Title: Chorionic somatommamotropin hormone 4 (LOC114669732) in Macaca mulatta

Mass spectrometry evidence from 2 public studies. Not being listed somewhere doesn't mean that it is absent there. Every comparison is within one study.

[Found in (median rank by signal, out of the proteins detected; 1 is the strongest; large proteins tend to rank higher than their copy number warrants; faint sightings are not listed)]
• pituitary gland  rank 400 of 7200 (1 study)

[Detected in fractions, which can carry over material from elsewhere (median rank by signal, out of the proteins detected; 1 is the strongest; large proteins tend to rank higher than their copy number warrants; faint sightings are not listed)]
• amniotic fluid, depleted of abundant proteins  rank 290 of 1300 (1 study)

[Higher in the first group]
• gestation day 110 vs day 85, in albumin-depleted amniotic fluid from pregnant rhesus macaques: 2-fold (n=7)
• gestation day 135 vs day 85, in albumin-depleted amniotic fluid from pregnant rhesus macaques: 3.3-fold (n=7)
• gestation day 135 vs day 110, in albumin-depleted amniotic fluid from pregnant rhesus macaques: 1.7-fold (n=7)